Rattus norvegicus Nupl2, Nucleoporin-like 2

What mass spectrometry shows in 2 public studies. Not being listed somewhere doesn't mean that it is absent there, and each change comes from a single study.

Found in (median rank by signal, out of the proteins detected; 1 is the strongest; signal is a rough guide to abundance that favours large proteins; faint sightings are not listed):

heart primordium  rank 4400 of 7200 (1 study)
primitive heart tube  rank 4700 of 7100 (1 study)

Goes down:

3 days of differentiation vs undifferentiated myoblasts [membrane-enriched fraction of rat L6 myoblast cell line differentiated into myotubes]: 1.5× (n=3)
7-day myotubes vs undifferentiated myoblasts [membrane-enriched fraction of rat L6 myoblast cell line differentiated into myotubes]: 1.5× (n=3)